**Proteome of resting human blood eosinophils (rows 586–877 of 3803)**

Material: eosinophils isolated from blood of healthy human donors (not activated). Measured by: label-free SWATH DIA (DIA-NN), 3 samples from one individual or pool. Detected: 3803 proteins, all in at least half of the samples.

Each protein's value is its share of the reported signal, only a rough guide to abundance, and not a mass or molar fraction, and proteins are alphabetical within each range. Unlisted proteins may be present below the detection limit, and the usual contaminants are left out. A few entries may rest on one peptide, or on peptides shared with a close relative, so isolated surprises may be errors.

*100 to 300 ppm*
{"gene": "ACADM", "protein": "Medium-chain specific acyl-CoA dehydrogenase, mitochondrial"}
{"gene": "AHCY", "protein": "Adenosylhomocysteinase"}
{"gene": "AKR1E2", "protein": "1,5-anhydro-D-fructose reductase"}
{"gene": "AKR7A2", "protein": "Aflatoxin B1 aldehyde reductase member 2"}
{"gene": "AP1M1", "protein": "AP-1 complex subunit mu-1"}
{"gene": "ARCN1", "protein": "Coatomer subunit delta"}
{"gene": "ARHGAP25", "protein": "Rho GTPase-activating protein 25"}
{"gene": "ATP6V1A", "protein": "V-type proton ATPase catalytic subunit A"}
{"gene": "B2M", "protein": "Beta-2-microglobulin"}
{"gene": "BAX", "protein": "Apoptosis regulator BAX"}
{"gene": "BID", "protein": "BH3-interacting domain death agonist"}
{"gene": "BOLA2", "protein": "BolA-like protein 2"}
{"gene": "CAND1", "protein": "Cullin-associated NEDD8-dissociated protein 1"}
{"gene": "CASP6", "protein": "Caspase-6"}
{"gene": "CBR1", "protein": "Carbonyl reductase [NADPH] 1"}
{"gene": "CBX3", "protein": "Chromobox protein homolog 3"}
{"gene": "CCT2", "protein": "T-complex protein 1 subunit beta"}
{"gene": "CCT6A", "protein": "T-complex protein 1 subunit zeta"}
{"gene": "CDV3", "protein": "Protein CDV3 homolog"}
{"gene": "CELF2", "protein": "CUGBP Elav-like family member 2"}
{"gene": "CMPK1", "protein": "UMP-CMP kinase"}
{"gene": "COPA", "protein": "Coatomer subunit alpha"}
{"gene": "COX5A", "protein": "Cytochrome c oxidase subunit 5A, mitochondrial"}
{"gene": "COX7C", "protein": "Cytochrome c oxidase subunit 7C, mitochondrial"}
{"gene": "CPPED1", "protein": "Serine/threonine-protein phosphatase CPPED1"}
{"gene": "CRKL", "protein": "Crk-like protein"}
{"gene": "CSRP1", "protein": "Cysteine and glycine-rich protein 1"}
{"gene": "CTBS", "protein": "Di-N-acetylchitobiase"}
{"gene": "CYB5R3", "protein": "NADH-cytochrome b5 reductase 3"}
{"gene": "DNM2/DNM3", "protein": "Dynamin-2"}
{"gene": "DOCK2", "protein": "Dedicator of cytokinesis protein 2"}
{"gene": "DSTN", "protein": "Destrin"}
{"gene": "DYSF", "protein": "Dysferlin"}
{"gene": "EEF1B2", "protein": "Elongation factor 1-beta"}
{"gene": "EEF1D", "protein": "Elongation factor 1-delta"}
{"gene": "EEF1G", "protein": "Elongation factor 1-gamma"}
{"gene": "ERP44", "protein": "Endoplasmic reticulum resident protein 44"}
{"gene": "ESD", "protein": "S-formylglutathione hydrolase"}
{"gene": "EVI2B", "protein": "Protein EVI2B"}
{"gene": "FLII", "protein": "Protein flightless-1 homolog"}
{"gene": "FYB1", "protein": "FYN-binding protein 1"}
{"gene": "GALM", "protein": "Galactose mutarotase"}
{"gene": "GET3", "protein": "ATPase GET3"}
{"gene": "GLB1", "protein": "Beta-galactosidase"}
{"gene": "GLOD4", "protein": "Glyoxalase domain-containing protein 4"}
{"gene": "GLUD1", "protein": "Glutamate dehydrogenase 1, mitochondrial"}
{"gene": "GPX4", "protein": "Phospholipid hydroperoxide glutathione peroxidase GPX4"}
{"gene": "GSS", "protein": "Glutathione synthetase"}
{"gene": "HCK", "protein": "Tyrosine-protein kinase HCK"}
{"gene": "HNRNPA0", "protein": "Heterogeneous nuclear ribonucleoprotein A0"}
{"gene": "HNRNPF", "protein": "Heterogeneous nuclear ribonucleoprotein F"}
{"gene": "HNRNPUL2", "protein": "Heterogeneous nuclear ribonucleoprotein U-like protein 2"}
{"gene": "HSD17B10", "protein": "3-hydroxyacyl-CoA dehydrogenase type-2"}
{"gene": "HSD17B11", "protein": "Estradiol 17-beta-dehydrogenase 11"}
{"gene": "IGHV3-23", "protein": "Immunoglobulin heavy variable 3-23"}
{"gene": "IGKV3-20", "protein": "Immunoglobulin kappa variable 3-20"}
{"gene": "IMPA2", "protein": "Inositol monophosphatase 2"}
{"gene": "INPP5D", "protein": "Phosphatidylinositol 3,4,5-trisphosphate 5-phosphatase 1"}
{"gene": "KCNAB2", "protein": "Voltage-gated potassium channel subunit beta-2"}
{"gene": "LAMTOR1", "protein": "Ragulator complex protein LAMTOR1"}
{"gene": "LAMTOR5", "protein": "Ragulator complex protein LAMTOR5"}
{"gene": "LARP1", "protein": "La-related protein 1"}
{"gene": "LSM8", "protein": "U6 snRNA-associated Sm-like protein LSm8"}
{"gene": "M6PR", "protein": "Cation-dependent mannose-6-phosphate receptor"}
{"gene": "MACROH2A2", "protein": "Core histone macro-H2A.2"}
{"gene": "MAGOH/MAGOHB", "protein": "Protein mago nashi homolog"}
{"gene": "MTHFD1", "protein": "C-1-tetrahydrofolate synthase, cytoplasmic"}
{"gene": "MYADM", "protein": "Myeloid-associated differentiation marker"}
{"gene": "MYO1G", "protein": "Unconventional myosin-Ig"}
{"gene": "NDUFA4", "protein": "Cytochrome c oxidase subunit NDUFA4"}
{"gene": "NEDD8", "protein": "Ubiquitin-like protein NEDD8"}
{"gene": "NIBAN1", "protein": "Protein Niban 1"}
{"gene": "NUTF2", "protein": "Nuclear transport factor 2"}
{"gene": "PA2G4", "protein": "Proliferation-associated protein 2G4"}
{"gene": "PDCD4", "protein": "Programmed cell death protein 4"}
{"gene": "PDIA4", "protein": "Protein disulfide-isomerase A4"}
{"gene": "PLCB2", "protein": "1-phosphatidylinositol 4,5-bisphosphate phosphodiesterase beta-2"}
{"gene": "PLCG2", "protein": "1-phosphatidylinositol 4,5-bisphosphate phosphodiesterase gamma-2"}
{"gene": "POTEKP", "protein": "Putative beta-actin-like protein 3"}
{"gene": "PPBP", "protein": "Platelet basic protein"}
{"gene": "PPP1CB", "protein": "Serine/threonine-protein phosphatase PP1-beta catalytic subunit"}
{"gene": "PPP3CA", "protein": "Protein phosphatase 3 catalytic subunit alpha"}
{"gene": "PRCP", "protein": "Lysosomal Pro-X carboxypeptidase"}
{"gene": "PRKCD", "protein": "Protein kinase C delta type"}
{"gene": "PSMB8", "protein": "Proteasome subunit beta type-8"}
{"gene": "PSTPIP2", "protein": "Proline-serine-threonine phosphatase-interacting protein 2"}
{"gene": "PTMS", "protein": "Parathymosin"}
{"gene": "RAB10", "protein": "Ras-related protein Rab-10"}
{"gene": "RAB2A", "protein": "Ras-related protein Rab-2A"}
{"gene": "RAB3D/RAB3A/RAB13/…", "protein": "Ras-related protein Rab-3D"}
{"gene": "RAB44", "protein": "Ras-related protein Rab-44"}
{"gene": "RAB5B", "protein": "Ras-related protein Rab-5B"}
{"gene": "RAB8B", "protein": "Ras-related protein Rab-8B"}
{"gene": "RALYL", "protein": "RNA-binding Raly-like protein"}
{"gene": "RANBP1", "protein": "Ran-specific GTPase-activating protein"}
{"gene": "RASA3", "protein": "Ras GTPase-activating protein 3"}
{"gene": "RASSF2", "protein": "Ras association domain-containing protein 2"}
{"gene": "RGS19", "protein": "Regulator of G-protein signaling 19"}
{"gene": "RNPS1", "protein": "RNA-binding protein with serine-rich domain 1"}
{"gene": "RP2", "protein": "Protein XRP2"}
{"gene": "RPL31", "protein": "Large ribosomal subunit protein eL31"}
{"gene": "RPL35", "protein": "Large ribosomal subunit protein uL29"}
{"gene": "RPLP2", "protein": "Large ribosomal subunit protein P2"}
{"gene": "RPS18", "protein": "Small ribosomal subunit protein uS13"}
{"gene": "RPS20", "protein": "Small ribosomal subunit protein uS10"}
{"gene": "RPS28", "protein": "Small ribosomal subunit protein eS28"}
{"gene": "RPS3A", "protein": "Small ribosomal subunit protein eS1"}
{"gene": "SEPTIN5", "protein": "Septin-5"}
{"gene": "SERPINA3", "protein": "Alpha-1-antichymotrypsin"}
{"gene": "SLC25A3", "protein": "Solute carrier family 25 member 3"}
{"gene": "SLC25A5/SLC25A6", "protein": "ADP/ATP translocase 2"}
{"gene": "SNRPA", "protein": "U1 small nuclear ribonucleoprotein A"}
{"gene": "SNRPD1", "protein": "Small nuclear ribonucleoprotein Sm D1"}
{"gene": "SRSF11", "protein": "Serine/arginine-rich splicing factor 11"}
{"gene": "STX3", "protein": "Syntaxin-3"}
{"gene": "SYNCRIP", "protein": "Heterogeneous nuclear ribonucleoprotein Q"}
{"gene": "SYNE2", "protein": "Nesprin-2"}
{"gene": "TAPBP", "protein": "Tapasin"}
{"gene": "TMA7", "protein": "Translation machinery-associated protein 7"}
{"gene": "TMED9", "protein": "Transmembrane emp24 domain-containing protein 9"}
{"gene": "TMT1A", "protein": "Thiol S-methyltransferase TMT1A"}
{"gene": "TMX1", "protein": "Thioredoxin-related transmembrane protein 1"}
{"gene": "TPD52L2", "protein": "Tumor protein D54"}
{"gene": "TPP1", "protein": "Tripeptidyl-peptidase 1"}
{"gene": "TUFM", "protein": "Elongation factor Tu, mitochondrial"}
{"gene": "TWF2", "protein": "Twinfilin-2"}
{"gene": "TXNRD1", "protein": "Thioredoxin reductase 1, cytoplasmic"}
{"gene": "TYMP", "protein": "Thymidine phosphorylase"}
{"gene": "U2AF1", "protein": "Splicing factor U2AF 35 kDa subunit"}
{"gene": "UBASH3B", "protein": "Ubiquitin-associated and SH3 domain-containing protein B"}
{"gene": "UBE2I", "protein": "SUMO-conjugating enzyme UBC9"}
{"gene": "UBE2L3", "protein": "Ubiquitin-conjugating enzyme E2 L3"}
{"gene": "UBE2V2", "protein": "Ubiquitin-conjugating enzyme E2 variant 2"}
{"gene": "UFM1", "protein": "Ubiquitin-fold modifier 1"}
{"gene": "VAPB/VAPA", "protein": "Vesicle-associated membrane protein-associated protein B/C"}
{"gene": "VDAC1", "protein": "Non-selective voltage-gated ion channel VDAC1"}
{"gene": "VDAC2", "protein": "Non-selective voltage-gated ion channel VDAC2"}
{"gene": "WBP2", "protein": "WW domain-binding protein 2"}

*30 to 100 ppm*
{"symbol": "ABI1", "description": "Abl interactor 1"}
{"symbol": "ACAA2", "description": "3-ketoacyl-CoA thiolase, mitochondrial"}
{"symbol": "ACAP1", "description": "Arf-GAP with coiled-coil, ANK repeat and PH domain-containing protein 1"}
{"symbol": "ACTR1B/ACTR1A", "description": "Beta-centractin"}
{"symbol": "ADD1", "description": "Alpha-adducin"}
{"symbol": "ADSS2", "description": "Adenylosuccinate synthetase isozyme 2"}
{"symbol": "AGA", "description": "N(4)-(beta-N-acetylglucosaminyl)-L-asparaginase"}
{"symbol": "AGL", "description": "Glycogen debranching enzyme"}
{"symbol": "AKR1B1", "description": "Aldo-keto reductase family 1 member B1"}
{"symbol": "ALDH16A1", "description": "Aldehyde dehydrogenase family 16 member A1"}
{"symbol": "ALDH2", "description": "Aldehyde dehydrogenase, mitochondrial"}
{"symbol": "ALOX5", "description": "Polyunsaturated fatty acid 5-lipoxygenase"}
{"symbol": "ANKRD44", "description": "Serine/threonine-protein phosphatase 6 regulatory ankyrin repeat subunit B"}
{"symbol": "ANXA3", "description": "Annexin A3"}
{"symbol": "AP2A2/AP2A1", "description": "AP-2 complex subunit alpha-2"}
{"symbol": "APOA2", "description": "Apolipoprotein A-II"}
{"symbol": "ARAP1", "description": "Arf-GAP with Rho-GAP domain, ANK repeat and PH domain-containing protein 1"}
{"symbol": "ARHGAP15/ARHGAP9", "description": "Rho GTPase-activating protein 15"}
{"symbol": "ARL8B", "description": "ADP-ribosylation factor-like protein 8B"}
{"symbol": "ARRB2", "description": "Beta-arrestin-2"}
{"symbol": "ATIC", "description": "Bifunctional purine biosynthesis protein ATIC"}
{"symbol": "ATP5PD", "description": "ATP synthase peripheral stalk subunit d, mitochondrial"}
{"symbol": "ATP5PO", "description": "ATP synthase peripheral stalk subunit OSCP, mitochondrial"}
{"symbol": "C5AR1", "description": "C5a anaphylatoxin chemotactic receptor 1"}
{"symbol": "CACYBP", "description": "Calcyclin-binding protein"}
{"symbol": "CAPNS1", "description": "Calpain small subunit 1"}
{"symbol": "CASP1", "description": "Caspase-1"}
{"symbol": "CCAR2", "description": "Cell cycle and apoptosis regulator protein 2"}
{"symbol": "CCT5", "description": "T-complex protein 1 subunit epsilon"}
{"symbol": "CCT7", "description": "T-complex protein 1 subunit eta"}
{"symbol": "CD74", "description": "HLA class II histocompatibility antigen gamma chain"}
{"symbol": "CHMP4B", "description": "Charged multivesicular body protein 4b"}
{"symbol": "CIRBP", "description": "Cold-inducible RNA-binding protein"}
{"symbol": "COPB1", "description": "Coatomer subunit beta"}
{"symbol": "COX5B", "description": "Cytochrome c oxidase subunit 5B, mitochondrial"}
{"symbol": "COX6C", "description": "Cytochrome c oxidase subunit 6C"}
{"symbol": "CP", "description": "Ceruloplasmin"}
{"symbol": "CR1", "description": "Complement receptor type 1"}
{"symbol": "CRIP1", "description": "Cysteine-rich protein 1"}
{"symbol": "CTSS", "description": "Cathepsin S"}
{"symbol": "CYB5B", "description": "Cytochrome b5 type B"}
{"symbol": "CYFIP1/CYFIP2", "description": "Cytoplasmic FMR1-interacting protein 1"}
{"symbol": "DCTN2", "description": "Dynactin subunit 2"}
{"symbol": "DDOST", "description": "Dolichyl-diphosphooligosaccharide--protein glycosyltransferase 48 kDa subunit"}
{"symbol": "DDX39B", "description": "Spliceosome RNA helicase DDX39B"}
{"symbol": "DEF6", "description": "Differentially expressed in FDCP 6 homolog"}
{"symbol": "DHX9", "description": "ATP-dependent RNA helicase A"}
{"symbol": "DOK2", "description": "Docking protein 2"}
{"symbol": "DPP3", "description": "Dipeptidyl peptidase 3"}
{"symbol": "DYNC1H1", "description": "Cytoplasmic dynein 1 heavy chain 1"}
{"symbol": "ECH1", "description": "Delta(3,5)-Delta(2,4)-dienoyl-CoA isomerase, mitochondrial"}
{"symbol": "ELAVL1", "description": "ELAV-like protein 1"}
{"symbol": "ELMO1/ELMO2", "description": "Engulfment and cell motility protein 1"}
{"symbol": "EML6", "description": "Echinoderm microtubule-associated protein-like 6"}
{"symbol": "ERLIN1/ERLIN2", "description": "Erlin-1"}
{"symbol": "ERO1A", "description": "ERO1-like protein alpha"}
{"symbol": "FLOT1", "description": "Flotillin-1"}
{"symbol": "FUCA1", "description": "Tissue alpha-L-fucosidase"}
{"symbol": "FYN/YES1/LYN/…", "description": "Tyrosine-protein kinase Fyn"}
{"symbol": "GALK1", "description": "Galactokinase"}
{"symbol": "GNAQ", "description": "Guanine nucleotide-binding protein G(q) subunit alpha"}
{"symbol": "HNRNPH2", "description": "Heterogeneous nuclear ribonucleoprotein H2"}
{"symbol": "HNRNPH3", "description": "Heterogeneous nuclear ribonucleoprotein H3"}
{"symbol": "HSPA4", "description": "Heat shock 70 kDa protein 4"}
{"symbol": "HSPA9", "description": "Stress-70 protein, mitochondrial"}
{"symbol": "IFITM2", "description": "Interferon-induced transmembrane protein 2"}
{"symbol": "IGHG4", "description": "Immunoglobulin heavy constant gamma 4"}
{"symbol": "IGHV3-7", "description": "Immunoglobulin heavy variable 3-7"}
{"symbol": "IGKV3D-11/IGKV3-11", "description": "Immunoglobulin kappa variable 3D-11"}
{"symbol": "ITPA", "description": "Inosine triphosphate pyrophosphatase"}
{"symbol": "KARS1", "description": "Lysine--tRNA ligase"}
{"symbol": "KCTD12", "description": "BTB/POZ domain-containing protein KCTD12"}
{"symbol": "KHSRP", "description": "Far upstream element-binding protein 2"}
{"symbol": "LAMTOR2", "description": "Ragulator complex protein LAMTOR2"}
{"symbol": "LSM4", "description": "U6 snRNA-associated Sm-like protein LSm4"}
{"symbol": "LSM6", "description": "U6 snRNA-associated Sm-like protein LSm6"}
{"symbol": "MANBA", "description": "Beta-mannosidase"}
{"symbol": "MAT2B", "description": "Methionine adenosyltransferase 2 subunit beta"}
{"symbol": "MCTS1", "description": "Malignant T-cell-amplified sequence 1"}
{"symbol": "MGLL", "description": "Monoglyceride lipase"}
{"symbol": "MOB1B/MOB1A", "description": "MOB kinase activator 1B"}
{"symbol": "NAP1L1", "description": "Nucleosome assembly protein 1-like 1"}
{"symbol": "NAP1L4", "description": "Nucleosome assembly protein 1-like 4"}
{"symbol": "NPEPPS", "description": "Puromycin-sensitive aminopeptidase"}
{"symbol": "NRAS/KRAS", "description": "GTPase NRas"}
{"symbol": "NUDT21", "description": "Cleavage and polyadenylation specificity factor subunit 5"}
{"symbol": "OLA1", "description": "Obg-like ATPase 1"}
{"symbol": "PABPC1/PABPC1L", "description": "Polyadenylate-binding protein 1"}
{"symbol": "PAFAH1B3", "description": "Platelet-activating factor acetylhydrolase IB subunit alpha1"}
{"symbol": "PAICS", "description": "Bifunctional phosphoribosylaminoimidazole carboxylase/phosphoribosylaminoimidazole succinocarboxamide synthetase"}
{"symbol": "PAK1/PAK2", "description": "Serine/threonine-protein kinase PAK 1"}
{"symbol": "PALLD", "description": "Palladin"}
{"symbol": "PDCD10", "description": "Programmed cell death protein 10"}
{"symbol": "PDLIM1", "description": "PDZ and LIM domain protein 1"}
{"symbol": "PFKL", "description": "ATP-dependent 6-phosphofructokinase, liver type"}
{"symbol": "PFKM/PFKL/PFKP", "description": "ATP-dependent 6-phosphofructokinase, muscle type"}
{"symbol": "PGP", "description": "Glycerol-3-phosphate phosphatase"}
{"symbol": "PHB1", "description": "Prohibitin 1"}
{"symbol": "PPP1R7", "description": "Protein phosphatase 1 regulatory subunit 7"}
{"symbol": "PPP3CB/PPP3CA", "description": "Serine/threonine-protein phosphatase 2B catalytic subunit beta isoform"}
{"symbol": "PRKCB", "description": "Protein kinase C beta type"}
{"symbol": "PRKDC", "description": "DNA-dependent protein kinase catalytic subunit"}
{"symbol": "PRPF19", "description": "Pre-mRNA-processing factor 19"}
{"symbol": "PSMA2", "description": "Proteasome subunit alpha type-2"}
{"symbol": "PTPN7", "description": "Tyrosine-protein phosphatase non-receptor type 7"}
{"symbol": "RAB21", "description": "Ras-related protein Rab-21"}
{"symbol": "RAB5C", "description": "Ras-related protein Rab-5C"}
{"symbol": "RAD23B", "description": "UV excision repair protein RAD23 homolog B"}
{"symbol": "RBM39", "description": "RNA-binding protein 39"}
{"symbol": "RBM8A", "description": "RNA-binding protein 8A"}
{"symbol": "RPL10A", "description": "Large ribosomal subunit protein uL1"}
{"symbol": "RPL12", "description": "Large ribosomal subunit protein uL11"}
{"symbol": "RPL13", "description": "Large ribosomal subunit protein eL13"}
{"symbol": "RPL26L1", "description": "Ribosomal protein uL24-like"}
{"symbol": "RPL29", "description": "Large ribosomal subunit protein eL29"}
{"symbol": "RPS12", "description": "Small ribosomal subunit protein eS12"}
{"symbol": "RPS13", "description": "Small ribosomal subunit protein uS15"}
{"symbol": "RPS14", "description": "Small ribosomal subunit protein uS11"}
{"symbol": "RPS4X", "description": "Small ribosomal subunit protein eS4, X isoform"}
{"symbol": "RPS5", "description": "Small ribosomal subunit protein uS7"}
{"symbol": "RPS6", "description": "Small ribosomal subunit protein eS6"}
{"symbol": "RPS6KA3/RPS6KA1", "description": "Ribosomal protein S6 kinase alpha-3"}
{"symbol": "RPS7", "description": "Small ribosomal subunit protein eS7"}
{"symbol": "RPS8", "description": "Small ribosomal subunit protein eS8"}
{"symbol": "RPS9", "description": "Small ribosomal subunit protein uS4"}
{"symbol": "RPSA", "description": "Small ribosomal subunit protein uS2"}
{"symbol": "RSU1", "description": "Ras suppressor protein 1"}
{"symbol": "RTCB", "description": "RNA-splicing ligase RtcB homolog"}
{"symbol": "SAFB2/SAFB", "description": "Scaffold attachment factor B2"}
{"symbol": "SCP2", "description": "Sterol carrier protein 2"}
{"symbol": "SEPTIN6/SEPTIN8/SEPTIN11", "description": "Septin-6"}
{"symbol": "SF1", "description": "Splicing factor 1"}
{"symbol": "SH3BP1", "description": "SH3 domain-binding protein 1"}
{"symbol": "SHOC2", "description": "Leucine-rich repeat protein SHOC-2"}
{"symbol": "SLC25A1", "description": "Tricarboxylate transport protein, mitochondrial"}
{"symbol": "SNAP23", "description": "Synaptosomal-associated protein 23"}
{"symbol": "SNRPB/SNRPN", "description": "Small nuclear ribonucleoprotein-associated proteins B and B'"}
{"symbol": "SNRPE", "description": "Small nuclear ribonucleoprotein E"}
{"symbol": "SNRPGP15/SNRPG", "description": "Putative small nuclear ribonucleoprotein G-like protein 15"}
{"symbol": "SNX3", "description": "Sorting nexin-3"}
{"symbol": "SORL1", "description": "Sortilin-related receptor"}
{"symbol": "SPCS3", "description": "Signal peptidase complex subunit 3"}
{"symbol": "ST13", "description": "Hsc70-interacting protein"}
{"symbol": "STK10", "description": "Serine/threonine-protein kinase 10"}
{"symbol": "TNFAIP8", "description": "Tumor necrosis factor alpha-induced protein 8"}
{"symbol": "TWF1/TWF2", "description": "Twinfilin-1"}
{"symbol": "UBLCP1", "description": "Ubiquitin-like domain-containing CTD phosphatase 1"}
{"symbol": "UFC1", "description": "Ubiquitin-fold modifier-conjugating enzyme 1"}
{"symbol": "UQCRC1", "description": "Cytochrome b-c1 complex subunit 1, mitochondrial"}
{"symbol": "USP47", "description": "Ubiquitin carboxyl-terminal hydrolase 47"}
{"symbol": "VDAC3", "description": "Non-selective voltage-gated ion channel VDAC3"}
{"symbol": "VPS26A", "description": "Vacuolar protein sorting-associated protein 26A"}
{"symbol": "VTA1", "description": "Vacuolar protein sorting-associated protein VTA1 homolog"}
{"symbol": "WASF2", "description": "Actin-binding protein WASF2"}